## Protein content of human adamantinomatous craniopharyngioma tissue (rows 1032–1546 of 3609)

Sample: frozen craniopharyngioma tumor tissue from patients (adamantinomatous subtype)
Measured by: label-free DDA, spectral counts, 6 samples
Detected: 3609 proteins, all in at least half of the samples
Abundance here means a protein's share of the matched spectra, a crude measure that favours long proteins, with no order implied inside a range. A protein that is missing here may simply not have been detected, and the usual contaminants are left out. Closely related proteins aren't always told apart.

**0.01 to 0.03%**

| symbol | description |
| --- | --- |
| AASS | Alpha-aminoadipic semialdehyde synthase, mitochondrial |
| ABCA8 | ABC-type organic anion transporter ABCA8 |
| ABCC1 | Multidrug resistance-associated protein 1 |
| ABCD3 | ATP-binding cassette sub-family D member 3 |
| ABHD12 | Lysophosphatidylserine lipase ABHD12 |
| ABI1 | Abl interactor 1 |
| ACADSB | Short/branched chain specific acyl-CoA dehydrogenase, mitochondrial |
| ACIN1 | Apoptotic chromatin condensation inducer in the nucleus |
| ACO1 | Cytoplasmic aconitate hydratase |
| ACOT2 | Acyl-coenzyme A thioesterase 2, mitochondrial |
| ACOT7 | Cytosolic acyl coenzyme A thioester hydrolase |
| ACOX1 | Peroxisomal acyl-coenzyme A oxidase 1 |
| ACSF2 | Medium-chain acyl-CoA ligase ACSF2, mitochondrial |
| ADAM10 | Disintegrin and metalloproteinase domain-containing protein 10 |
| AGK | Acylglycerol kinase, mitochondrial |
| AGL | Glycogen debranching enzyme |
| AGO2 | Protein argonaute-2 |
| AGT | Angiotensinogen |
| AK4 | Adenylate kinase 4, mitochondrial |
| AKAP12 | A-kinase anchor protein 12 |
| AKAP9 | A-kinase anchor protein 9 |
| AKR1B1 | Aldo-keto reductase family 1 member B1 |
| AKR7A2 | Aflatoxin B1 aldehyde reductase member 2 |
| ALDH5A1 | Succinate-semialdehyde dehydrogenase, mitochondrial |
| ALG2 | Alpha-1,3/1,6-mannosyltransferase ALG2 |
| ALPL | Alkaline phosphatase, tissue-nonspecific isozyme |
| ALYREF | THO complex subunit 4 |
| AMBP | Protein AMBP |
| AMPD2 | AMP deaminase 2 |
| ANK3 | Ankyrin-3 |
| ANKFY1 | Rabankyrin-5 |
| ANO6 | Anoctamin-6 |
| ANP32A | Acidic leucine-rich nuclear phosphoprotein 32 family member A |
| ANXA3 | Annexin A3 |
| AP1M1 | AP-1 complex subunit mu-1 |
| AP2S1 | AP-2 complex subunit sigma |
| AP3B1 | AP-3 complex subunit beta-1 |
| AP3M1 | AP-3 complex subunit mu-1 |
| APOC1 | Apolipoprotein C-I |
| APOL2 | Apolipoprotein L2 |
| APOO | MICOS complex subunit MIC26 |
| APOOL | MICOS complex subunit MIC27 |
| APP | Amyloid-beta precursor protein |
| APPL1 | DCC-interacting protein 13-alpha |
| APRT | Adenine phosphoribosyltransferase |
| ARF6 | ADP-ribosylation factor 6 |
| ARHGAP36 | Rho GTPase-activating protein 36 |
| ARL1 | ADP-ribosylation factor-like protein 1 |
| ARMC10 | Armadillo repeat-containing protein 10 |
| ARPC1A | Actin-related protein 2/3 complex subunit 1A |
| ARVCF | Splicing regulator ARVCF |
| ASPN | Asporin |
| ATIC | Bifunctional purine biosynthesis protein ATIC |
| ATL1 | Atlastin-1 |
| ATP1A3 | Sodium/potassium-transporting ATPase subunit alpha-3 |
| ATP2B1 | Plasma membrane calcium-transporting ATPase 1 |
| ATP5MG | ATP synthase F(0) complex subunit g, mitochondrial |
| ATP5MK | ATP synthase F(0) complex subunit k, mitochondrial |
| ATP5PF | ATP synthase peripheral stalk subunit F6, mitochondrial |
| ATP6AP1 | V-type proton ATPase subunit S1 |
| ATP6V1C1 | V-type proton ATPase subunit C 1 |
| ATP6V1E1 | V-type proton ATPase subunit E 1 |
| AUH | Methylglutaconyl-CoA hydratase, mitochondrial |
| B2M | Beta-2-microglobulin |
| B4GAT1 | Beta-1,4-glucuronyltransferase 1 |
| BAG3 | BAG family molecular chaperone regulator 3 |
| BAIAP2 | BAR/IMD domain-containing adapter protein 2 |
| BANF1 | Barrier-to-autointegration factor |
| BASP1 | Brain acid soluble protein 1 |
| BCKDHA | 2-oxoisovalerate dehydrogenase subunit alpha, mitochondrial |
| BCLAF1 | Bcl-2-associated transcription factor 1 |
| BPNT2 | Golgi-resident adenosine 3',5'-bisphosphate 3'-phosphatase |
| BSG | Basigin |
| C5 | Complement C5 |
| C6 | Complement component C6 |
| CADM1 | Cell adhesion molecule 1 |
| CADM3 | Cell adhesion molecule 3 |
| CALD1 | Caldesmon |
| CAPN5 | Calpain-5 |
| CAPZA2 | F-actin-capping protein subunit alpha-2 |
| CAST | Calpastatin |
| CBX3 | Chromobox protein homolog 3 |
| CCAR1 | Cell division cycle and apoptosis regulator protein 1 |
| CD109 | CD109 antigen |
| CD14 | Monocyte differentiation antigen CD14 |
| CD163 | Scavenger receptor cysteine-rich type 1 protein M130 |
| CD59 | CD59 glycoprotein |
| CD74 | HLA class II histocompatibility antigen gamma chain |
| CDC42BPB | Serine/threonine-protein kinase MRCK beta |
| CDK5 | Cyclin-dependent kinase 5 |
| CDK5RAP3 | CDK5 regulatory subunit-associated protein 3 |
| CENPV | Centromere protein V |
| CHCHD3 | MICOS complex subunit MIC19 |
| CHD4 | Chromodomain-helicase-DNA-binding protein 4 |
| CHMP4B | Charged multivesicular body protein 4b |
| CISD2 | CDGSH iron-sulfur domain-containing protein 2 |
| CKAP5 | Cytoskeleton-associated protein 5 |
| CLIC4 | Chloride intracellular channel protein 4 |
| CLTA | Clathrin light chain A |
| CLTB | Clathrin light chain B |
| CMAS | N-acylneuraminate cytidylyltransferase |
| CNN3 | Calponin-3 |
| CNPY2 | Protein canopy homolog 2 |
| COLGALT1 | Procollagen galactosyltransferase 1 |
| COPE | Coatomer subunit epsilon |
| COPS2 | COP9 signalosome complex subunit 2 |
| COPS3 | COP9 signalosome complex subunit 3 |
| COPS4 | COP9 signalosome complex subunit 4 |
| COPS5 | COP9 signalosome complex subunit 5 |
| COPS6 | COP9 signalosome complex subunit 6 |
| CORO1A | Coronin-1A |
| CORO1C | Coronin-1C |
| COX5B | Cytochrome c oxidase subunit 5B, mitochondrial |
| COX6A1 | Cytochrome c oxidase subunit 6A1, mitochondrial |
| COX6C | Cytochrome c oxidase subunit 6C |
| COX7A2 | Cytochrome c oxidase subunit 7A2, mitochondrial |
| CRKL | Crk-like protein |
| CSE1L | Exportin-2 |
| CSNK2A2 | Casein kinase II subunit alpha' |
| CSTB | Cystatin-B |
| CTTN | Src substrate cortactin |
| CUL3 | Cullin-3 |
| CUL4B | Cullin-4B |
| CYB5A | Cytochrome b5 |
| CYB5B | Cytochrome b5 type B |
| CYP1B1 | Cytochrome P450 1B1 |
| CYP20A1 | Cytochrome P450 20A1 |
| CYP27A1 | Sterol 26-hydroxylase, mitochondrial |
| DARS2 | Aspartate--tRNA ligase, mitochondrial |
| DBNL | Drebrin-like protein |
| DDAH2 | Putative hydrolase DDAH2 |
| DDRGK1 | DDRGK domain-containing protein 1 |
| DDX21 | Nucleolar RNA helicase 2 |
| DDX46 | Probable ATP-dependent RNA helicase DDX46 |
| DEK | Protein DEK |
| DHRS1 | Dehydrogenase/reductase SDR family member 1 |
| DHRS7B | Dehydrogenase/reductase SDR family member 7B |
| DLG1 | Disks large homolog 1 |
| DNAJB9 | DnaJ homolog subfamily B member 9 |
| DNAJC10 | DnaJ homolog subfamily C member 10 |
| DNAJC13 | DnaJ homolog subfamily C member 13 |
| DNAJC3 | DnaJ homolog subfamily C member 3 |
| DNPEP | Aspartyl aminopeptidase |
| DPM1 | Dolichol-phosphate mannosyltransferase subunit 1 |
| DPP6 | A-type potassium channel modulatory protein DPP6 |
| DPT | Dermatopontin |
| DSTN | Destrin |
| DUT | Deoxyuridine 5'-triphosphate nucleotidohydrolase, mitochondrial |
| DYNC1I2 | Cytoplasmic dynein 1 intermediate chain 2 |
| DYNLL1 | Dynein light chain 1, cytoplasmic |
| DYNLL2 | Dynein light chain 2, cytoplasmic |
| DYSF | Dysferlin |
| ECI2 | Enoyl-CoA delta isomerase 2 |
| ECM1 | Extracellular matrix protein 1 |
| EEA1 | Early endosome antigen 1 |
| EEF1A2 | Elongation factor 1-alpha 2 |
| EEF1B2 | Elongation factor 1-beta |
| EFHD2 | EF-hand domain-containing protein D2 |
| EHD2 | EH domain-containing protein 2 |
| EIF2AK2 | Interferon-induced, double-stranded RNA-activated protein kinase |
| EIF3D | Eukaryotic translation initiation factor 3 subunit D |
| EIF3F | Eukaryotic translation initiation factor 3 subunit F |
| EIF3H | Eukaryotic translation initiation factor 3 subunit H |
| EIF3I | Eukaryotic translation initiation factor 3 subunit I |
| EIF3K | Eukaryotic translation initiation factor 3 subunit K |
| EIF3M | Eukaryotic translation initiation factor 3 subunit M |
| EIF4G2 | Eukaryotic translation initiation factor 4 gamma 2 |
| EIF5 | Eukaryotic translation initiation factor 5 |
| EMD | Emerin |
| EPB41 | Protein 4.1 |
| EPB41L1 | Band 4.1-like protein 1 |
| ERH | Enhancer of rudimentary homolog |
| ERMP1 | Endoplasmic reticulum metallopeptidase 1 |
| ERO1A | ERO1-like protein alpha |
| EWSR1 | RNA-binding protein EWS |
| EXOC2 | Exocyst complex component 2 |
| F11R | Junctional adhesion molecule A |
| F9 | Coagulation factor IX |
| FAF2 | FAS-associated factor 2 |
| FAHD1 | Oxaloacetate tautomerase FAHD1, mitochondrial |
| FAHD2A | Oxaloacetate tautomerase FAHD2A, mitochondrial |
| FAM162A | Protein FAM162A |
| FAM98B | Protein FAM98B |
| FBLL1 | RNA 2'-O-methyltransferase FBLL1 |
| FBLN5 | Fibulin-5 |
| FBN2 | Fibrillin-2 |
| FCGRT | IgG receptor FcRn large subunit p51 |
| FECH | Ferrochelatase, mitochondrial |
| FERMT3 | Fermitin family homolog 3 |
| FHL2 | Four and a half LIM domains protein 2 |
| FKBP11 | Peptidyl-prolyl cis-trans isomerase FKBP11 |
| FKBP2 | Peptidyl-prolyl cis-trans isomerase FKBP2 |
| FKBP3 | Peptidyl-prolyl cis-trans isomerase FKBP3 |
| FKBP4 | Peptidyl-prolyl cis-trans isomerase FKBP4 |
| FKBP9 | Peptidyl-prolyl cis-trans isomerase FKBP9 |
| FSCN1 | Fascin |
| FUBP3 | Far upstream element-binding protein 3 |
| FUCA1 | Tissue alpha-L-fucosidase |
| GAA | Lysosomal alpha-glucosidase |
| GALNT2 | Polypeptide N-acetylgalactosaminyltransferase 2 |
| GART | Trifunctional purine biosynthetic protein adenosine-3 |
| GATD3 | Glutamine amidotransferase-like class 1 domain-containing protein 3, mitochondrial |
| GBF1 | Golgi-specific brefeldin A-resistance guanine nucleotide exchange factor 1 |
| GC | Vitamin D-binding protein |
| GCA | Grancalcin |
| GET3 | ATPase GET3 |
| GFPT1 | Glutamine--fructose-6-phosphate aminotransferase [isomerizing] 1 |
| GLO1 | Lactoylglutathione lyase |
| GLS | Glutaminase kidney isoform, mitochondrial |
| GNAI1 | Guanine nucleotide-binding protein G(i) subunit alpha-1 |
| GNAZ | Guanine nucleotide-binding protein G(z) subunit alpha |
| GOLGA2 | Golgin subfamily A member 2 |
| GORASP2 | Golgi reassembly-stacking protein 2 |
| GPC1 | Glypican-1 |
| GPNMB | Transmembrane glycoprotein NMB |
| GPS1 | COP9 signalosome complex subunit 1 |
| GPX1 | Glutathione peroxidase 1 |
| GRB2 | Growth factor receptor-bound protein 2 |
| GRHPR | Glyoxylate reductase/hydroxypyruvate reductase |
| GSTM3 | Glutathione S-transferase Mu 3 |
| H2AC21 | Histone H2A type 2-B |
| H6PD | GDH/6PGL endoplasmic bifunctional protein |
| HCFC1 | Host cell factor 1 |
| HDAC1 | Histone deacetylase 1 |
| HDGFL3 | Hepatoma-derived growth factor-related protein 3 |
| HINT2 | Adenosine 5'-monophosphoramidase HINT2 |
| HLA-C | HLA class I histocompatibility antigen, C alpha chain |
| HLA-DRB1 | HLA class II histocompatibility antigen, DRB1 beta chain |
| HMGCL | Hydroxymethylglutaryl-CoA lyase, mitochondrial |
| HSDL1 | Inactive hydroxysteroid dehydrogenase-like protein 1 |
| HSDL2 | Hydroxysteroid dehydrogenase-like protein 2 |
| HSPA12A | Heat shock 70 kDa protein 12A |
| HSPA13 | Heat shock 70 kDa protein 13 |
| IFI16 | Gamma-interferon-inducible protein 16 |
| IGF2R | Cation-independent mannose-6-phosphate receptor |
| IGFBP5 | Insulin-like growth factor-binding protein 5 |
| IGLC2 | Immunoglobulin lambda constant 2 |
| ILK | Scaffold protein ILK |
| ISOC1 | Isochorismatase domain-containing protein 1 |
| ITGA2B | Integrin alpha-IIb |
| ITIH1 | Inter-alpha-trypsin inhibitor heavy chain H1 |
| ITIH5 | Inter-alpha-trypsin inhibitor heavy chain H5 |
| IVD | Isovaleryl-CoA dehydrogenase, mitochondrial |
| KDSR | 3-ketodihydrosphingosine reductase |
| KGD4 | Alpha-ketoglutarate dehydrogenase component 4 |
| KHDRBS1 | KH domain-containing, RNA-binding, signal transduction-associated protein 1 |
| KIAA1217 | Sickle tail protein homolog |
| KPNA6 | Importin subunit alpha-7 |
| KRAS | GTPase KRas |
| KYAT3 | Kynurenine--oxoglutarate transaminase 3 |
| LARP1 | La-related protein 1 |
| LASP1 | LIM and SH3 domain protein 1 |
| LEMD2 | LEM domain-containing protein 2 |
| LIMA1 | LIM domain and actin-binding protein 1 |
| LIMS1 | LIM and senescent cell antigen-like-containing domain protein 1 |
| LIN7C | Protein lin-7 homolog C |
| LMAN2L | VIP36-like protein |
| LPCAT2 | Lysophosphatidylcholine acyltransferase 2 |
| LPP | Lipoma-preferred partner |
| LRBA | Lipopolysaccharide-responsive and beige-like anchor protein |
| LRPAP1 | Alpha-2-macroglobulin receptor-associated protein |
| LRRC59 | Leucine-rich repeat-containing protein 59 |
| LSAMP | Limbic system-associated membrane protein |
| LYZ | Lysozyme C |
| MAGT1 | Dolichyl-diphosphooligosaccharide--protein glycosyltransferase subunit MAGT1 |
| MAP1S | Microtubule-associated protein 1S |
| MAPRE1 | Microtubule-associated protein RP/EB family member 1 |
| MARCKS | Myristoylated alanine-rich C-kinase substrate |
| MAT2A | S-adenosylmethionine synthase isoform type-2 |
| MBLAC2 | Acyl-coenzyme A thioesterase MBLAC2 |
| MCAM | Cell surface glycoprotein MUC18 |
| MCCC1 | Methylcrotonoyl-CoA carboxylase subunit alpha, mitochondrial |
| MFAP2 | Microfibrillar-associated protein 2 |
| MFN2 | Mitofusin-2 |
| MIA3 | Transport and Golgi organization protein 1 homolog |
| MMP12 | Macrophage metalloelastase |
| MPC2 | Mitochondrial pyruvate carrier 2 |
| MPRIP | Myosin phosphatase Rho-interacting protein |
| MRPL11 | Large ribosomal subunit protein uL11m |
| MRPL38 | Large ribosomal subunit protein mL38 |
| MSI2 | RNA-binding protein Musashi homolog 2 |
| MT-ND1 | NADH-ubiquinone oxidoreductase chain 1 |
| MTX1 | Metaxin-1 |
| MYBBP1A | Myb-binding protein 1A |
| MYL9 | Myosin regulatory light polypeptide 9 |
| MYO18A | Unconventional myosin-XVIIIa |
| NAMPT | Nicotinamide phosphoribosyltransferase |
| NAP1L4 | Nucleosome assembly protein 1-like 4 |
| NAPG | Gamma-soluble NSF attachment protein |
| NAXD | ATP-dependent (S)-NAD(P)H-hydrate dehydratase |
| NBAS | NBAS subunit of NRZ tethering complex |
| NCSTN | Nicastrin |
| NDUFA5 | NADH dehydrogenase [ubiquinone] 1 alpha subcomplex subunit 5 |
| NDUFA6 | NADH dehydrogenase [ubiquinone] 1 alpha subcomplex subunit 6 |
| NDUFA7 | NADH dehydrogenase [ubiquinone] 1 alpha subcomplex subunit 7 |
| NDUFA8 | NADH dehydrogenase [ubiquinone] 1 alpha subcomplex subunit 8 |
| NDUFB4 | NADH dehydrogenase [ubiquinone] 1 beta subcomplex subunit 4 |
| NDUFB7 | NADH dehydrogenase [ubiquinone] 1 beta subcomplex subunit 7 |
| NDUFC2 | NADH dehydrogenase [ubiquinone] 1 subunit C2 |
| NFASC | Neurofascin |
| NHERF1 | Na(+)/H(+) exchange regulatory cofactor NHE-RF1 |
| NHP2 | H/ACA ribonucleoprotein complex subunit 2 |
| NIT2 | Omega-amidase NIT2 |
| NLRX1 | NLR family member X1 |
| NME3 | Nucleoside diphosphate kinase 3 |
| NMT1 | Glycylpeptide N-tetradecanoyltransferase 1 |
| NPLOC4 | Nuclear protein localization protein 4 homolog |
| NRM | Nurim |
| NT5E | 5'-nucleotidase |
| NUP133 | Nuclear pore complex protein Nup133 |
| NUP160 | Nuclear pore complex protein Nup160 |
| NUP188 | Nucleoporin NUP188 |
| OAS3 | 2'-5'-oligoadenylate synthase 3 |
| OCIAD1 | OCIA domain-containing protein 1 |
| OLA1 | Obg-like ATPase 1 |
| OLFML1 | Olfactomedin-like protein 1 |
| OSBPL8 | Oxysterol-binding protein-related protein 8 |
| OTUB1 | Ubiquitin thioesterase OTUB1 |
| OXSR1 | Serine/threonine-protein kinase OSR1 |
| P0DOX2 | Immunoglobulin alpha-2 heavy chain |
| PACSIN2 | Protein kinase C and casein kinase substrate in neurons protein 2 |
| PAFAH1B1 | Platelet-activating factor acetylhydrolase IB subunit beta |
| PAICS | Bifunctional phosphoribosylaminoimidazole carboxylase/phosphoribosylaminoimidazole succinocarboxamide synthetase |
| PALLD | Palladin |
| PAM | Peptidyl-glycine alpha-amidating monooxygenase |
| PBRM1 | Protein polybromo-1 |
| PCCB | Propionyl-CoA carboxylase beta chain, mitochondrial |
| PCMT1 | Protein-L-isoaspartate(D-aspartate) O-methyltransferase |
| PCSK1N | ProSAAS |
| PDCD4 | Programmed cell death protein 4 |
| PDHX | Pyruvate dehydrogenase protein X component, mitochondrial |
| PDIA5 | Protein disulfide-isomerase A5 |
| PDK3 | [Pyruvate dehydrogenase (acetyl-transferring)] kinase isozyme 3, mitochondrial |
| PDLIM5 | PDZ and LIM domain protein 5 |
| PDPR | Pyruvate dehydrogenase phosphatase regulatory subunit, mitochondrial |
| PDXK | Pyridoxal kinase |
| PGAP1 | GPI inositol-deacylase |
| PGRMC2 | Membrane-associated progesterone receptor component 2 |
| PI4K2A | Phosphatidylinositol 4-kinase type 2-alpha |
| PICALM | Phosphatidylinositol-binding clathrin assembly protein |
| PLD3 | 5'-3' exonuclease PLD3 |
| PLOD1 | Procollagen-lysine,2-oxoglutarate 5-dioxygenase 1 |
| PLOD3 | Multifunctional procollagen lysine hydroxylase and glycosyltransferase LH3 |
| PLRG1 | Pleiotropic regulator 1 |
| PLS3 | Plastin-3 |
| PNPT1 | Polyribonucleotide nucleotidyltransferase 1, mitochondrial |
| POF1B | Protein POF1B |
| PON1 | Serum paraoxonase/arylesterase 1 |
| PPP2R2A | Serine/threonine-protein phosphatase 2A 55 kDa regulatory subunit B alpha isoform |
| PRKACA | cAMP-dependent protein kinase catalytic subunit alpha |
| PRKAR2B | cAMP-dependent protein kinase type II-beta regulatory subunit |
| PRPF40A | Pre-mRNA-processing factor 40 homolog A |
| PRPSAP1 | Phosphoribosyl pyrophosphate synthase-associated protein 1 |
| PSIP1 | PC4 and SFRS1-interacting protein |
| PSMA3 | Proteasome subunit alpha type-3 |
| PSMA4 | Proteasome subunit alpha type-4 |
| PSMB1 | Proteasome subunit beta type-1 |
| PSMB2 | Proteasome subunit beta type-2 |
| PSMB5 | Proteasome subunit beta type-5 |
| PSMC6 | 26S proteasome regulatory subunit 10B |
| PSMD14 | 26S proteasome non-ATPase regulatory subunit 14 |
| PSMD7 | 26S proteasome non-ATPase regulatory subunit 7 |
| PSME2 | Proteasome activator complex subunit 2 |
| PTRH2 | Peptidyl-tRNA hydrolase 2, mitochondrial |
| PUF60 | Poly(U)-binding-splicing factor PUF60 |
| RAB18 | Ras-related protein Rab-18 |
| RAB21 | Ras-related protein Rab-21 |
| RAB27A | Ras-related protein Rab-27A |
| RAB27B | Ras-related protein Rab-27B |
| RAB3D | Ras-related protein Rab-3D |
| RAD50 | DNA repair protein RAD50 |
| RALB | Ras-related protein Ral-B |
| RAP2B | Ras-related protein Rap-2b |
| RBBP4 | Histone-binding protein RBBP4 |
| RCN1 | Reticulocalbin-1 |
| REEP5 | Receptor expression-enhancing protein 5 |
| RHOT1 | Mitochondrial Rho GTPase 1 |
| RHOT2 | Mitochondrial Rho GTPase 2 |
| RO60 | RNA-binding protein RO60 |
| RPL18 | Large ribosomal subunit protein eL18 |
| RPL21 | Large ribosomal subunit protein eL21 |
| RPL22 | Large ribosomal subunit protein eL22 |
| RPL23 | Large ribosomal subunit protein uL14 |
| RPL27A | Large ribosomal subunit protein uL15 |
| RPL35A | Large ribosomal subunit protein eL33 |
| RPS15 | Small ribosomal subunit protein uS19 |
| RPS21 | Small ribosomal subunit protein eS21 |
| RPS25 | Small ribosomal subunit protein eS25 |
| RPS27 | Small ribosomal subunit protein eS27 |
| RRAS | Ras-related protein R-Ras |
| RSL1D1 | Ribosomal L1 domain-containing protein 1 |
| RSU1 | Ras suppressor protein 1 |
| S100A13 | Protein S100-A13 |
| S100A14 | Protein S100-A14 |
| S100A16 | Protein S100-A16 |
| S100A6 | Protein S100-A6 |
| SAFB2 | Scaffold attachment factor B2 |
| SAR1A | Small COPII coat GTPase SAR1A |
| SARS2 | Serine--tRNA ligase, mitochondrial |
| SART3 | Spliceosome associated factor 3, U4/U6 recycling protein |
| SCFD1 | Sec1 family domain-containing protein 1 |
| SCRN1 | Secernin-1 |
| SEC16A | Protein transport protein Sec16A |
| SEC23B | Protein transport protein Sec23B |
| SEC23IP | SEC23-interacting protein |
| SEC24B | Protein transport protein Sec24B |
| SEC61A1 | Protein transport protein Sec61 subunit alpha isoform 1 |
| SEC62 | Translocation protein SEC62 |
| SELENBP1 | Methanethiol oxidase |
| SERPINB5 | Serpin B5 |
| SERPINF1 | Pigment epithelium-derived factor |
| SERPINF2 | Alpha-2-antiplasmin |
| SET | Protein SET |
| SGPL1 | Sphingosine-1-phosphate lyase 1 |
| SH3GLB2 | Endophilin-B2 |
| SKP1 | S-phase kinase-associated protein 1 |
| SLC12A4 | Solute carrier family 12 member 4 |
| SLC27A1 | Long-chain fatty acid transport protein 1 |
| SLC27A6 | Long-chain fatty acid transport protein 6 |
| SLIT1 | Slit homolog 1 protein |
| SMAD2 | Mothers against decapentaplegic homolog 2 |
| SNAP25 | Synaptosomal-associated protein 25 |
| SNRPD1 | Small nuclear ribonucleoprotein Sm D1 |
| SNU13 | NHP2-like protein 1 |
| SNX2 | Sorting nexin-2 |
| SOD1 | Superoxide dismutase [Cu-Zn] |
| SON | Protein SON |
| SORBS1 | Sorbin and SH3 domain-containing protein 1 |
| SORBS3 | Vinexin |
| SOSTDC1 | Sclerostin domain-containing protein 1 |
| SPARC | SPARC |
| SPARCL1 | SPARC-like protein 1 |
| SPCS3 | Signal peptidase complex subunit 3 |
| SRP68 | Signal recognition particle subunit SRP68 |
| SRPRA | Signal recognition particle receptor subunit alpha |
| SRSF2 | Serine/arginine-rich splicing factor 2 |
| SRSF6 | Serine/arginine-rich splicing factor 6 |
| SRSF7 | Serine/arginine-rich splicing factor 7 |
| SSBP1 | Single-stranded DNA-binding protein, mitochondrial |
| SSR1 | Translocon-associated protein subunit alpha |
| ST13P4 | Putative protein FAM10A4 |
| STAT1 | Signal transducer and activator of transcription 1-alpha/beta |
| STEAP4 | Metalloreductase STEAP4 |
| STIM1 | Stromal interaction molecule 1 |
| STRAP | Serine-threonine kinase receptor-associated protein |
| STX12 | Syntaxin-12 |
| STXBP3 | Syntaxin-binding protein 3 |
| SUB1 | Activated RNA polymerase II transcriptional coactivator p15 |
| SUGT1 | Protein SGT1 homolog |
| SYNJ2BP | Synaptojanin-2-binding protein |
| SYP | Synaptophysin |
| SYPL1 | Synaptophysin-like protein 1 |
| SYTL4 | Synaptotagmin-like protein 4 |
| TAP1 | Antigen peptide transporter 1 |
| TAP2 | Antigen peptide transporter 2 |
| TBXAS1 | Thromboxane-A synthase |
| THOC2 | THO complex subunit 2 |
| THYN1 | Thymocyte nuclear protein 1 |
| TIAL1 | Nucleolysin TIAR |
| TIMP1 | Metalloproteinase inhibitor 1 |
| TLN2 | Talin-2 |
| TM9SF3 | Transmembrane 9 superfamily member 3 |
| TM9SF4 | Transmembrane 9 superfamily member 4 |
| TMED4 | Transmembrane emp24 domain-containing protein 4 |
| TMED7 | Transmembrane emp24 domain-containing protein 7 |
| TMED9 | Transmembrane emp24 domain-containing protein 9 |
| TMEM109 | Voltage-gated monoatomic cation channel TMEM109 |
| TMEM126A | Transmembrane protein 126A |
| TMEM201 | Transmembrane protein 201 |
| TMEM205 | Transmembrane protein 205 |
| TMEM245 | Transmembrane protein 245 |
| TMOD1 | Tropomodulin-1 |
| TNR | Tenascin-R |
| TNS1 | Tensin-1 |
| TNS2 | Tensin-2 |
| TOLLIP | Toll-interacting protein |
| TOM1 | Target of Myb1 membrane trafficking protein |
| TOMM22 | Mitochondrial import receptor subunit TOM22 homolog |
| TPM3 | Tropomyosin alpha-3 chain |
| TPSB2 | Tryptase beta-2 |
| TRAPPC4 | Trafficking protein particle complex subunit 4 |
| TSN | Translin |
| TST | Thiosulfate sulfurtransferase |
| TTLL12 | Tubulin--tyrosine ligase-like protein 12 |
| TTR | Transthyretin |
| TWF2 | Twinfilin-2 |
| TXN | Thioredoxin |
| TXNL1 | Thioredoxin-like protein 1 |
| TYMP | Thymidine phosphorylase |
| U2AF1 | Splicing factor U2AF 35 kDa subunit |
| U2SURP | U2 snRNP-associated SURP motif-containing protein |
| UBQLN2 | Ubiquilin-2 |
| UBR4 | E3 ubiquitin-protein ligase UBR4 |
| UFSP2 | Ufm1-specific protease 2 |
| UQCR10 | Cytochrome b-c1 complex subunit 9 |
| UQCRB | Cytochrome b-c1 complex subunit 7 |
| UQCRFS1 | Cytochrome b-c1 complex subunit Rieske, mitochondrial |
| UQCRQ | Cytochrome b-c1 complex subunit 8 |
| USP14 | Ubiquitin carboxyl-terminal hydrolase 14 |
| USP39 | Ubiquitin carboxyl-terminal hydrolase 39 |
| USP5 | Ubiquitin carboxyl-terminal hydrolase 5 |
| USP7 | Ubiquitin carboxyl-terminal hydrolase 7 |
| USP9X | Ubiquitin carboxyl-terminal hydrolase 9X |
| VAC14 | Protein VAC14 homolog |
| VCAN | Versican core protein |
| VWA5A | von Willebrand factor A domain-containing protein 5A |
| VWA8 | von Willebrand factor A domain-containing protein 8 |
| WDFY1 | WD repeat and FYVE domain-containing protein 1 |
| WFS1 | Wolframin |
| YARS1 | Tyrosine--tRNA ligase, cytoplasmic |
| YWHAG | 14-3-3 protein gamma |
| ZFR | Zinc finger RNA-binding protein |
| ZMPSTE24 | CAAX prenyl protease 1 homolog |
| ZNF185 | Zinc finger protein 185 |
| ZNF512 | Zinc finger protein 512 |